**HNRNPC – Heterogeneous nuclear ribonucleoprotein C in Oryctolagus cuniculus**

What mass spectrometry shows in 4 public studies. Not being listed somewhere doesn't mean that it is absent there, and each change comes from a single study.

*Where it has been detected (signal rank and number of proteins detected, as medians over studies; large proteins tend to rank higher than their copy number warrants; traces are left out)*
  adipose-derived mesenchymal stem cells: no. 410 of 1800 (1 study)
  heart left ventricle: no. 700 of 4300 (1 study)
  liver (Oryctolagus cuniculus with Rabbit haemorrhagic disease virus): no. 630 of 1200 (1 study)
  liver: no. 630 of 1100 (1 study)

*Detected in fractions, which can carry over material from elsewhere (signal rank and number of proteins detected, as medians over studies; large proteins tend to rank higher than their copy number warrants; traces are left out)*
  brain, extracellular vesicles: no. 150 of 1600 (1 study)